Canis lupus SLC12A2 Solute carrier family 12 member 2

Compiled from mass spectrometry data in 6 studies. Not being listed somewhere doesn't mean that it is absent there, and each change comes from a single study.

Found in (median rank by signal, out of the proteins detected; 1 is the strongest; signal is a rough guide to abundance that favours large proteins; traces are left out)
* MDCK cells (Canis lupus familiaris with Influenza A virus)	rank 700 of 1300 (1 study)
* mammary tumor	rank 1100 of 2000 (1 study)
* endothelial colony-forming cells	rank 2400 of 7200 (1 study)

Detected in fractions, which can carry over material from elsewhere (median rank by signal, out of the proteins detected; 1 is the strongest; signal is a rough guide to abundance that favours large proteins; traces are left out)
* MDCK cells, extracellular vesicles	rank 200 of 780 (1 study)
* cerebrospinal fluid, extracellular vesicles	rank 260 of 1300 (1 study)

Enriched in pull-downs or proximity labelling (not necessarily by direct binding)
* Pals1-APEX2-EGFP with H2O2 (0 min) vs no-peroxide control — streptavidin pull-downs of APEX2 proximity-labelled proteins from MDCK-II cells — 5.2x (n=3)

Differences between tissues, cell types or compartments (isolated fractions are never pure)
* SEC fraction 3 (EV-enriched) vs intact CSF — pooled cerebrospinal fluid from dogs — 160x higher (n=3)
* SEC fraction 3 vs SEC fraction 4 — pooled cerebrospinal fluid from dogs — 5.6x higher (n=3)
* SEC fraction 3 vs SEC fraction 5 — pooled cerebrospinal fluid from dogs — 150x higher (n=3)